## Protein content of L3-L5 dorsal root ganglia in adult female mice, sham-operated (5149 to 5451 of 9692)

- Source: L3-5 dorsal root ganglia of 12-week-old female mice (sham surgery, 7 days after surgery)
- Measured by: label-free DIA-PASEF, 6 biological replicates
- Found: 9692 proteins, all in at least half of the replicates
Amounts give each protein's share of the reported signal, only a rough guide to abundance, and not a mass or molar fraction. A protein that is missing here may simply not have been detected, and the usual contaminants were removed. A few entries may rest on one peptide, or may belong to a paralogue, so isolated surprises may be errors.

| rank | gene | description | share (ppm) | found in |
| --- | --- | --- | --- | --- |
| 5149 | Tbpl1 | TATA box-binding protein-like 1 | 25 | 6/6 |
| 5150 | Ralbp1 | RalA-binding protein 1 | 25 | 6/6 |
| 5151 | Vezt | Vezatin | 25 | 6/6 |
| 5152 | Ppat | Amidophosphoribosyltransferase | 25 | 6/6 |
| 5153 | Atg9a | Autophagy-related protein 9A | 25 | 6/6 |
| 5154 | Mrpl53 | Large ribosomal subunit protein mL53 | 25 | 6/6 |
| 5155 | Otud7a/Otud7b | OTU domain-containing protein 7A | 25 | 6/6 |
| 5156 | Cemip2 | Cell surface hyaluronidase | 25 | 6/6 |
| 5157 | Tmed8 | Protein TMED8 | 25 | 6/6 |
| 5158 | Cdkn2d | Cyclin-dependent kinase 4 inhibitor D | 25 | 6/6 |
| 5159 | Tnip1 | TNFAIP3-interacting protein 1 | 25 | 6/6 |
| 5160 | Rnf157 | E3 ubiquitin ligase Rnf157 | 25 | 6/6 |
| 5161 | Diaph2 | Protein diaphanous homolog 2 | 25 | 6/6 |
| 5162 | Ang | Angiogenin | 25 | 6/6 |
| 5163 | Eif4e2 | Eukaryotic translation initiation factor 4E type 2 | 25 | 6/6 |
| 5164 | Nbea | Neurobeachin | 25 | 6/6 |
| 5165 | Mvb12a | Multivesicular body subunit 12A | 25 | 6/6 |
| 5166 | Fmnl3 | Formin-like protein 3 | 25 | 6/6 |
| 5167 | Fbxl16 | F-box/LRR-repeat protein 16 | 25 | 6/6 |
| 5168 | Tmem229a | Transmembrane protein 229A | 25 | 6/6 |
| 5169 | Trp53i11 | Tumor protein p53-inducible protein 11 | 25 | 6/6 |
| 5170 | Tmem41b | Transmembrane protein 41B | 25 | 6/6 |
| 5171 | Bnip3l | BCL2/adenovirus E1B 19 kDa protein-interacting protein 3-like | 25 | 6/6 |
| 5172 | Slc6a15 | Sodium-dependent neutral amino acid transporter B(0)AT2 | 25 | 6/6 |
| 5173 | Fbxl20 | F-box/LRR-repeat protein 20 | 25 | 6/6 |
| 5174 | Ago3 | Protein argonaute-3 | 25 | 6/6 |
| 5175 | Pgghg | Protein-glucosylgalactosylhydroxylysine glucosidase | 25 | 6/6 |
| 5176 | Cpne4 | Copine-4 | 25 | 6/6 |
| 5177 | Retreg3 | Reticulophagy regulator 3 | 25 | 6/6 |
| 5178 | Rasa2 | Ras GTPase-activating protein 2 | 25 | 6/6 |
| 5179 | Dimt1 | Dimethyladenosine transferase | 25 | 6/6 |
| 5180 | Crtc3 | CREB-regulated transcription coactivator 3 | 25 | 6/6 |
| 5181 | Tfb1m | Dimethyladenosine transferase 1, mitochondrial | 25 | 6/6 |
| 5182 | Eral1 | GTPase Era, mitochondrial | 25 | 6/6 |
| 5183 | Piezo2 | Piezo-type mechanosensitive ion channel component 2 | 25 | 6/6 |
| 5184 | Rbsn | Rabenosyn-5 | 25 | 6/6 |
| 5185 | Nr2f2 | COUP transcription factor 2 | 25 | 6/6 |
| 5186 | Scn9a | Sodium channel protein type 9 subunit alpha | 25 | 6/6 |
| 5187 | Fbll1 | RNA 2'-O-methyltransferase FBLL1 | 25 | 6/6 |
| 5188 | Ube2f | NEDD8-conjugating enzyme UBE2F | 25 | 6/6 |
| 5189 | Trex1 | Three-prime repair exonuclease 1 | 25 | 6/6 |
| 5190 | Mrpl28 | Large ribosomal subunit protein bL28m | 24 | 6/6 |
| 5191 | Arhgap21 | Rho GTPase-activating protein 21 | 24 | 6/6 |
| 5192 | Shroom4 | Protein Shroom4 | 24 | 6/6 |
| 5193 | Ano8 | Anoctamin-8 | 24 | 6/6 |
| 5194 | Yap1 | Transcriptional coactivator YAP1 | 24 | 6/6 |
| 5195 | Decr2 | Peroxisomal 2,4-dienoyl-CoA reductase [(3E)-enoyl-CoA-producing] | 24 | 6/6 |
| 5196 | Ace | Angiotensin-converting enzyme | 24 | 6/6 |
| 5197 | Nol4l | Nucleolar protein 4-like | 24 | 6/6 |
| 5198 | Alg1 | Chitobiosyldiphosphodolichol beta-mannosyltransferase | 24 | 6/6 |
| 5199 | Bltp3b | Bridge-like lipid transfer protein family member 3B | 24 | 6/6 |
| 5200 | Ptpn12 | Tyrosine-protein phosphatase non-receptor type 12 | 24 | 6/6 |
| 5201 | Rhbdf2 | Inactive rhomboid protein 2 | 24 | 6/6 |
| 5202 | Smpd1 | Sphingomyelin phosphodiesterase | 24 | 6/6 |
| 5203 | Pld2 | Phospholipase D2 | 24 | 6/6 |
| 5204 | Mta3 | Metastasis-associated protein MTA3 | 24 | 6/6 |
| 5205 | Zc3hav1 | Zinc finger CCCH-type antiviral protein 1 | 24 | 6/6 |
| 5206 | Miga1 | Mitoguardin 1 | 24 | 6/6 |
| 5207 | Chst14 | Carbohydrate sulfotransferase 14 | 24 | 6/6 |
| 5208 | Grid2 | Glutamate receptor ionotropic, delta-2 | 24 | 6/6 |
| 5209 | Qprt | Nicotinate-nucleotide pyrophosphorylase [carboxylating] | 24 | 6/6 |
| 5210 | Tmem233 | Transmembrane protein 233 | 24 | 6/6 |
| 5211 | Adcy5/Adcy6 | Adenylate cyclase type 5 | 24 | 6/6 |
| 5212 | Pak3 | Serine/threonine-protein kinase PAK 3 | 24 | 6/6 |
| 5213 | Mtif3 | Translation initiation factor IF-3, mitochondrial | 24 | 6/6 |
| 5214 | Evl | Ena/VASP-like protein | 24 | 6/6 |
| 5215 | Npr2 | Atrial natriuretic peptide receptor 2 | 24 | 6/6 |
| 5216 | Fndc3a | Fibronectin type-III domain-containing protein 3A | 24 | 6/6 |
| 5217 | Gatad2b | Transcriptional repressor p66-beta | 24 | 6/6 |
| 5218 | Lyrm7 | Complex III assembly factor LYRM7 | 24 | 6/6 |
| 5219 | Mrps14 | Small ribosomal subunit protein uS14m | 24 | 6/6 |
| 5220 | Samd4b | Protein Smaug homolog 2 | 24 | 6/6 |
| 5221 | Cpsf2 | Cleavage and polyadenylation specificity factor subunit 2 | 24 | 6/6 |
| 5222 | Abhd2 | Monoacylglycerol lipase ABHD2 | 24 | 6/6 |
| 5223 | Inpp5k | Inositol polyphosphate 5-phosphatase K | 24 | 6/6 |
| 5224 | Spata13 | Spermatogenesis-associated protein 13 | 24 | 6/6 |
| 5225 | Mrps17 | Small ribosomal subunit protein uS17m | 24 | 6/6 |
| 5226 | Myoz1 | Myozenin-1 | 24 | 4/6 |
| 5227 | Bag2 | BAG family molecular chaperone regulator 2 | 24 | 6/6 |
| 5228 | Wdr81 | WD repeat-containing protein 81 | 24 | 6/6 |
| 5229 | Abca5 | Cholesterol transporter ABCA5 | 24 | 6/6 |
| 5230 | Diaph1 | Protein diaphanous homolog 1 | 24 | 6/6 |
| 5231 | Cd109 | CD109 antigen | 24 | 6/6 |
| 5232 | Hycc1 | Hyccin | 24 | 6/6 |
| 5233 | Ica |  | 24 | 6/6 |
| 5234 | Il16 | Pro-interleukin-16 | 24 | 6/6 |
| 5235 | Timm9 | Mitochondrial import inner membrane translocase subunit Tim9 | 24 | 6/6 |
| 5236 | Rwdd4 | RWD domain-containing protein 4 | 24 | 6/6 |
| 5237 | Clcn2 | Chloride channel protein 2 | 24 | 6/6 |
| 5238 | Gla | Alpha-galactosidase A | 24 | 6/6 |
| 5239 | Ccdc9b | Coiled-coil domain-containing protein 9B | 24 | 4/6 |
| 5240 | Dipk1b | Divergent protein kinase domain 1B | 24 | 6/6 |
| 5241 | Slc20a2 | Sodium-dependent phosphate transporter 2 | 24 | 6/6 |
| 5242 | Guf1 | Translation factor Guf1, mitochondrial | 24 | 6/6 |
| 5243 | Ppic | Peptidyl-prolyl cis-trans isomerase C | 24 | 6/6 |
| 5244 | Heatr3 | HEAT repeat-containing protein 3 | 24 | 6/6 |
| 5245 | Bnip3 | BCL2/adenovirus E1B 19 kDa protein-interacting protein 3 | 24 | 6/6 |
| 5246 | Ssbp2 | Single-stranded DNA-binding protein 2 | 24 | 6/6 |
| 5247 | Dbndd2 | Dysbindin domain-containing protein 2 | 24 | 6/6 |
| 5248 | Rassf10 | Ras association domain-containing protein 10 | 24 | 4/6 |
| 5249 | Cep131 | Centrosomal protein of 131 kDa | 24 | 6/6 |
| 5250 | Mrps18b | Small ribosomal subunit protein mS40 | 24 | 6/6 |
| 5251 | Crppa | D-ribitol-5-phosphate cytidylyltransferase | 24 | 6/6 |
| 5252 | Plxnd1 | Plexin-D1 | 24 | 6/6 |
| 5253 | Ap4b1 | AP-4 complex subunit beta-1 | 24 | 6/6 |
| 5254 | Aftph | Aftiphilin | 24 | 6/6 |
| 5255 | Kcns1 | Delayed-rectifier potassium channel regulatory subunit KCNS1 | 24 | 6/6 |
| 5256 | Inpp5j | Phosphatidylinositol 4,5-bisphosphate 5-phosphatase A | 24 | 6/6 |
| 5257 | Rab11b | Ras-related protein Rab-11B | 24 | 6/6 |
| 5258 | Gvin1 | Interferon-induced very large GTPase 1 | 24 | 6/6 |
| 5259 | Myom1 | Myomesin-1 | 24 | 4/6 |
| 5260 | Ppcs | Phosphopantothenate--cysteine ligase | 24 | 6/6 |
| 5261 | Tfcp2 | Alpha-globin transcription factor CP2 | 24 | 6/6 |
| 5262 | Hdac4 | Histone deacetylase 4 | 24 | 6/6 |
| 5263 | Trim16 | Tripartite motif-containing protein 16 | 24 | 6/6 |
| 5264 | Mrpl42 | Large ribosomal subunit protein mL42 | 24 | 6/6 |
| 5265 | Utp18 | U3 small nucleolar RNA-associated protein 18 homolog | 24 | 6/6 |
| 5266 | Farp2 | FERM, ARHGEF and pleckstrin domain-containing protein 2 | 24 | 6/6 |
| 5267 | Tbc1d2b | TBC1 domain family member 2B | 24 | 6/6 |
| 5268 | Sv2c | Synaptic vesicle glycoprotein 2C | 24 | 6/6 |
| 5269 | Naa30 | N-alpha-acetyltransferase 30 | 24 | 6/6 |
| 5270 | Myh3/Myh4 | Myosin-3 | 24 | 5/6 |
| 5271 | Fip1l1 | Pre-mRNA 3'-end-processing factor FIP1 | 24 | 6/6 |
| 5272 | Nr2f1/Nr2f2 | COUP transcription factor 1 | 24 | 6/6 |
| 5273 | Med1 | Mediator of RNA polymerase II transcription subunit 1 | 24 | 6/6 |
| 5274 | Stra6 | Receptor for retinol uptake STRA6 | 24 | 6/6 |
| 5275 | Cpn1 | Carboxypeptidase N catalytic chain | 24 | 6/6 |
| 5276 | Wdtc1 | WD and tetratricopeptide repeats protein 1 | 24 | 6/6 |
| 5277 | Extl3 | Exostosin-like 3 | 24 | 6/6 |
| 5278 | Ptk7 | Inactive tyrosine-protein kinase 7 | 24 | 6/6 |
| 5279 | Atg101 | Autophagy-related protein 101 | 24 | 6/6 |
| 5280 | Llph | Protein LLP homolog | 24 | 6/6 |
| 5281 | Mtm1 | Myotubularin | 24 | 6/6 |
| 5282 | Tmem143 | Transmembrane protein 143 | 24 | 6/6 |
| 5283 | Ints6 | Integrator complex subunit 6 | 24 | 6/6 |
| 5284 | Icam1 | Intercellular adhesion molecule 1 | 24 | 6/6 |
| 5285 | Rarres2 | Retinoic acid receptor responder protein 2 | 24 | 5/6 |
| 5286 | Erbb3 | Receptor tyrosine-protein kinase erbB-3 | 24 | 6/6 |
| 5287 | Dse | Dermatan-sulfate epimerase | 24 | 5/6 |
| 5288 | Snapin | SNARE-associated protein Snapin | 24 | 6/6 |
| 5289 | Rbm22 | Pre-mRNA-splicing factor RBM22 | 24 | 6/6 |
| 5290 | Arhgap12 | Rho GTPase-activating protein 12 | 24 | 6/6 |
| 5291 | Smyd5 | Protein-lysine N-trimethyltransferase SMYD5 | 24 | 6/6 |
| 5292 | Trak1 | Trafficking kinesin-binding protein 1 | 23 | 6/6 |
| 5293 | Shc1 | SHC-transforming protein 1 | 23 | 6/6 |
| 5294 | Tmem41a | Transmembrane protein 41A | 23 | 6/6 |
| 5295 | mt-Nd2 | NADH-ubiquinone oxidoreductase chain 2 | 23 | 6/6 |
| 5296 | Ensa | Alpha-endosulfine | 23 | 6/6 |
| 5297 | Ggact | Gamma-glutamylaminecyclotransferase | 23 | 6/6 |
| 5298 | Stat5b | Signal transducer and activator of transcription 5B | 23 | 6/6 |
| 5299 | Frg1 | Protein FRG1 | 23 | 6/6 |
| 5300 | Ttbk2 | Tau-tubulin kinase 2 | 23 | 6/6 |
| 5301 | Snupn | Snurportin-1 | 23 | 6/6 |
| 5302 | Gcnt2 | N-acetyllactosaminide beta-1,6-N-acetylglucosaminyl-transferase | 23 | 6/6 |
| 5303 | Snx15 | Sorting nexin-15 | 23 | 6/6 |
| 5304 | Tubgcp2 | Gamma-tubulin complex component 2 | 23 | 6/6 |
| 5305 | Mfsd1 | Lysosomal dipeptide transporter MFSD1 | 23 | 6/6 |
| 5306 | Adamtsl4 | ADAMTS-like protein 4 | 23 | 6/6 |
| 5307 | Rbm5 | RNA-binding protein 5 | 23 | 6/6 |
| 5308 | Jchain | Immunoglobulin J chain | 23 | 6/6 |
| 5309 | Mrps33 | Small ribosomal subunit protein mS33 | 23 | 6/6 |
| 5310 | Olfm1 | Noelin | 23 | 6/6 |
| 5311 | Pak1ip1 | p21-activated protein kinase-interacting protein 1 | 23 | 6/6 |
| 5312 | Mvb12b | Multivesicular body subunit 12B | 23 | 6/6 |
| 5313 | Znrd2 | Protein ZNRD2 | 23 | 6/6 |
| 5314 | Plxna2 | Plexin-A2 | 23 | 6/6 |
| 5315 | Sh3bp1 | SH3 domain-binding protein 1 | 23 | 6/6 |
| 5316 | Tmem45b | Transmembrane protein 45B | 23 | 6/6 |
| 5317 | Stim2 | Stromal interaction molecule 2 | 23 | 6/6 |
| 5318 | Lrrc8d | Volume-regulated anion channel subunit LRRC8D | 23 | 6/6 |
| 5319 | Bckdk | Branched-chain alpha-ketoacid dehydrogenase kinase | 23 | 6/6 |
| 5320 | Kdelr1/Kdelr2 | ER lumen protein-retaining receptor 1 | 23 | 6/6 |
| 5321 | Ash2l | Set1/Ash2 histone methyltransferase complex subunit ASH2 | 23 | 6/6 |
| 5322 | Dlg3 | Disks large homolog 3 | 23 | 6/6 |
| 5323 | Gpsm1 | G-protein-signaling modulator 1 | 23 | 6/6 |
| 5324 | Wdr41 | WD repeat-containing protein 41 | 23 | 6/6 |
| 5325 | Ephb4 | Ephrin type-B receptor 4 | 23 | 6/6 |
| 5326 | Mmrn2 | Multimerin-2 | 23 | 6/6 |
| 5327 | Txndc15 | Thioredoxin domain-containing protein 15 | 23 | 6/6 |
| 5328 | Dennd1a | DENN domain-containing protein 1A | 23 | 6/6 |
| 5329 | Bltp1 | Bridge-like lipid transfer protein family member 1 | 23 | 6/6 |
| 5330 | Ldhd | Probable D-lactate dehydrogenase, mitochondrial | 23 | 6/6 |
| 5331 | Stk19 |  | 23 | 6/6 |
| 5332 | Peak1 | Inactive tyrosine-protein kinase PEAK1 | 23 | 6/6 |
| 5333 | Tpmt | Thiopurine S-methyltransferase | 23 | 6/6 |
| 5334 | Slc35f1 | Solute carrier family 35 member F1 | 23 | 6/6 |
| 5335 | Agt | Angiotensinogen | 23 | 6/6 |
| 5336 | Lrch3 | DISP complex protein LRCH3 | 23 | 6/6 |
| 5337 | Ap5b1 | AP-5 complex subunit beta-1 | 23 | 6/6 |
| 5338 | Trmt1 | tRNA (guanine(26)-N(2))-dimethyltransferase | 23 | 6/6 |
| 5339 | Usp12/Usp46 | Ubiquitin carboxyl-terminal hydrolase 12 | 23 | 6/6 |
| 5340 | C5 | Complement C5 | 23 | 6/6 |
| 5341 | Gucy1b1 | Guanylate cyclase soluble subunit beta-1 | 23 | 6/6 |
| 5342 | Casp12 | Caspase-12 | 23 | 6/6 |
| 5343 | Tlr3 | Toll-like receptor 3 | 23 | 6/6 |
| 5344 | Brf1 | Transcription factor IIIB 90 kDa subunit | 23 | 6/6 |
| 5345 | Tsc2 | Tuberin | 23 | 6/6 |
| 5346 | Lrrc40 | Leucine-rich repeat-containing protein 40 | 23 | 6/6 |
| 5347 | Tor1a | Torsin-1A | 23 | 6/6 |
| 5348 | Mdk | Midkine | 23 | 6/6 |
| 5349 | D3Ertd751e | UPF0462 protein C4orf33 homolog | 23 | 6/6 |
| 5350 | Chsy1 | Chondroitin sulfate synthase 1 | 23 | 6/6 |
| 5351 | Usp34 | Ubiquitin carboxyl-terminal hydrolase 34 | 23 | 6/6 |
| 5352 | Lig3 | DNA ligase 3 | 23 | 6/6 |
| 5353 | Dtd2 | D-aminoacyl-tRNA deacylase 2 | 23 | 6/6 |
| 5354 | Klhl11 | Kelch-like protein 11 | 23 | 6/6 |
| 5355 | Abca7 | ATP-binding cassette sub-family A member 7 | 23 | 6/6 |
| 5356 | Cfdp1 | Craniofacial development protein 1 | 23 | 6/6 |
| 5357 | Arap2 | Arf-GAP with Rho-GAP domain, ANK repeat and PH domain-containing protein 2 | 23 | 6/6 |
| 5358 | Raf1 | RAF proto-oncogene serine/threonine-protein kinase | 23 | 6/6 |
| 5359 | Ciao2b | Cytosolic iron-sulfur assembly component 2B | 23 | 6/6 |
| 5360 | Naa38 | N-alpha-acetyltransferase 38, NatC auxiliary subunit | 23 | 6/6 |
| 5361 | Dcaf1 | DDB1- and CUL4-associated factor 1 | 23 | 6/6 |
| 5362 | Rbm15 | RNA-binding protein 15 | 23 | 6/6 |
| 5363 | Taf6l | TAF6-like RNA polymerase II p300/CBP-associated factor-associated factor 65 kDa subunit 6L | 23 | 6/6 |
| 5364 | Nadk2 | NAD kinase 2, mitochondrial | 23 | 6/6 |
| 5365 | Ddx20 | Probable ATP-dependent RNA helicase DDX20 | 23 | 6/6 |
| 5366 | Epb41l5 | Band 4.1-like protein 5 | 23 | 6/6 |
| 5367 | Dync2h1 | Cytoplasmic dynein 2 heavy chain 1 | 23 | 6/6 |
| 5368 | Rrp1 | Ribosomal RNA processing protein 1 homolog A | 23 | 6/6 |
| 5369 | Naa40 | N-alpha-acetyltransferase 40 | 23 | 6/6 |
| 5370 | Ip6k1 | Inositol hexakisphosphate kinase 1 | 23 | 6/6 |
| 5371 | Elovl7 | Very long chain fatty acid elongase 7 | 23 | 6/6 |
| 5372 | Garnl3 | GTPase-activating Rap/Ran-GAP domain-like protein 3 | 23 | 6/6 |
| 5373 | Ndst3/Ndst4 | Bifunctional heparan sulfate N-deacetylase/N-sulfotransferase 3 | 23 | 6/6 |
| 5374 | Macrod2 | ADP-ribose glycohydrolase MACROD2 | 23 | 6/6 |
| 5375 | Ltbp1 | Latent-transforming growth factor beta-binding protein 1 | 23 | 6/6 |
| 5376 | Qrsl1 | Glutamyl-tRNA(Gln) amidotransferase subunit A, mitochondrial | 23 | 6/6 |
| 5377 | Ica1 | Islet cell autoantigen 1 | 23 | 6/6 |
| 5378 | Ntrk3 | NT-3 growth factor receptor | 23 | 6/6 |
| 5379 | Casp6 | Caspase-6 | 23 | 6/6 |
| 5380 | Ppox | Protoporphyrinogen oxidase | 23 | 6/6 |
| 5381 | Pank4 | 4'-phosphopantetheine phosphatase | 23 | 6/6 |
| 5382 | Clvs1/Clvs2 | Clavesin-1 | 23 | 6/6 |
| 5383 | Ppp4r1 | Serine/threonine-protein phosphatase 4 regulatory subunit 1 | 23 | 6/6 |
| 5384 | Cracd | Capping protein-inhibiting regulator of actin dynamics | 23 | 6/6 |
| 5385 | Dgat1 | Diacylglycerol O-acyltransferase 1 | 23 | 6/6 |
| 5386 | Rhobtb3 | Rho-related BTB domain-containing protein 3 | 23 | 6/6 |
| 5387 | Syap1 | Synapse-associated protein 1 | 23 | 6/6 |
| 5388 | Dmxl1 | DmX-like protein 1 | 23 | 6/6 |
| 5389 | Rbm12b1/Rbm12b2 | RNA-binding protein 12B-A | 23 | 6/6 |
| 5390 | Igkv12-41 | Immunoglobulin kappa chain variable 12-41 | 23 | 6/6 |
| 5391 | Eny2 | Transcription and mRNA export factor ENY2 | 23 | 6/6 |
| 5392 | Phf14 | PHD finger protein 14 | 23 | 6/6 |
| 5393 | Zdhhc21 | Palmitoyltransferase ZDHHC21 | 23 | 6/6 |
| 5394 | Phf2 | Lysine-specific demethylase PHF2 | 23 | 6/6 |
| 5395 | Pde4dip | Myomegalin | 23 | 6/6 |
| 5396 | Ca14 | Carbonic anhydrase 14 | 23 | 6/6 |
| 5397 | Nipbl | Nipped-B-like protein | 23 | 6/6 |
| 5398 | Hcls1 | Hematopoietic lineage cell-specific protein | 23 | 6/6 |
| 5399 | Fgr/Fyn | Tyrosine-protein kinase Fgr | 22 | 6/6 |
| 5400 | Tmem177 | Transmembrane protein 177 | 22 | 6/6 |
| 5401 | Cd99 | CD99 antigen | 22 | 6/6 |
| 5402 | Wdr45b | WD repeat domain phosphoinositide-interacting protein 3 | 22 | 6/6 |
| 5403 | Sfr1 | Swi5-dependent recombination DNA repair protein 1 homolog | 22 | 6/6 |
| 5404 | Map2k3/Map2k6 | Dual specificity mitogen-activated protein kinase kinase 3 | 22 | 6/6 |
| 5405 | Lgi1 | Leucine-rich glioma-inactivated protein 1 | 22 | 6/6 |
| 5406 | Myo7a | Unconventional myosin-VIIa | 22 | 6/6 |
| 5407 | Frmpd4 | FERM and PDZ domain-containing protein 4 | 22 | 6/6 |
| 5408 | Glmn | Glomulin | 22 | 6/6 |
| 5409 | Cdk11b | Cyclin-dependent kinase 11B | 22 | 6/6 |
| 5410 | Hddc2 | 5'-deoxynucleotidase HDDC2 | 22 | 6/6 |
| 5411 | Fcsk | L-fucose kinase | 22 | 6/6 |
| 5412 | Grb10 | Growth factor receptor-bound protein 10 | 22 | 6/6 |
| 5413 | Atxn7l3b | Ataxin-7-like protein 3B | 22 | 6/6 |
| 5414 | Ttc21b | Tetratricopeptide repeat protein 21B | 22 | 6/6 |
| 5415 | Arhgef2 | Rho guanine nucleotide exchange factor 2 | 22 | 6/6 |
| 5416 | Tox/Tox4 | Thymocyte selection-associated high mobility group box protein TOX | 22 | 6/6 |
| 5417 | Ankle2 | Ankyrin repeat and LEM domain-containing protein 2 | 22 | 6/6 |
| 5418 | Ccdc186 | Coiled-coil domain-containing protein 186 | 22 | 6/6 |
| 5419 | Dohh | Deoxyhypusine hydroxylase | 22 | 6/6 |
| 5420 | Inpp5e | Phosphatidylinositol polyphosphate 5-phosphatase type IV | 22 | 6/6 |
| 5421 | Epn3 | Epsin-3 | 22 | 6/6 |
| 5422 | Scai | Protein SCAI | 22 | 6/6 |
| 5423 | Atp6v0a2 | V-type proton ATPase 116 kDa subunit a 2 | 22 | 6/6 |
| 5424 | Ero1b | ERO1-like protein beta | 22 | 6/6 |
| 5425 | Ak4 | Adenylate kinase 4, mitochondrial | 22 | 6/6 |
| 5426 | Mypn/Palld | Myopalladin | 22 | 6/6 |
| 5427 | Fndc3b | Fibronectin type III domain-containing protein 3B | 22 | 6/6 |
| 5428 | Uxs1 | UDP-glucuronic acid decarboxylase 1 | 22 | 6/6 |
| 5429 | Rapgef2 | Rap guanine nucleotide exchange factor 2 | 22 | 6/6 |
| 5430 | Ebpl | Emopamil-binding protein-like | 22 | 5/6 |
| 5431 | Ppp1r8 | Nuclear inhibitor of protein phosphatase 1 | 22 | 6/6 |
| 5432 | Rnf123 | E3 ubiquitin-protein ligase RNF123 | 22 | 6/6 |
| 5433 | Unc119b | Protein unc-119 homolog B | 22 | 6/6 |
| 5434 | PEDS1 |  | 22 | 6/6 |
| 5435 | Sv2b | Synaptic vesicle glycoprotein 2B | 22 | 6/6 |
| 5436 | Rabggtb | Geranylgeranyl transferase type-2 subunit beta | 22 | 6/6 |
| 5437 | Tbck | TBC domain-containing protein kinase-like protein | 22 | 6/6 |
| 5438 | Tmem104 | Transmembrane protein 104 | 22 | 6/6 |
| 5439 | Mcf2l | Guanine nucleotide exchange factor DBS | 22 | 6/6 |
| 5440 | Crabp2 | Cellular retinoic acid-binding protein 2 | 22 | 6/6 |
| 5441 | Pter | N-acetyltaurine hydrolase | 22 | 6/6 |
| 5442 | Aqr | RNA helicase aquarius | 22 | 6/6 |
| 5443 | Axl | Tyrosine-protein kinase receptor UFO | 22 | 6/6 |
| 5444 | Tpk1 | Thiamine pyrophosphokinase 1 | 22 | 6/6 |
| 5445 | Cd38 | ADP-ribosyl cyclase/cyclic ADP-ribose hydrolase 1 | 22 | 6/6 |
| 5446 | Stac | SH3 and cysteine-rich domain-containing protein | 22 | 6/6 |
| 5447 | Pdgfrb | Platelet-derived growth factor receptor beta | 22 | 6/6 |
| 5448 | Bod1l | Biorientation of chromosomes in cell division protein 1-like 1 | 22 | 6/6 |
| 5449 | Commd10 | COMM domain-containing protein 10 | 22 | 6/6 |
| 5450 | Fkbp7 | Peptidyl-prolyl cis-trans isomerase FKBP7 | 22 | 6/6 |
| 5451 | Tmem135 | Transmembrane protein 135 | 22 | 6/6 |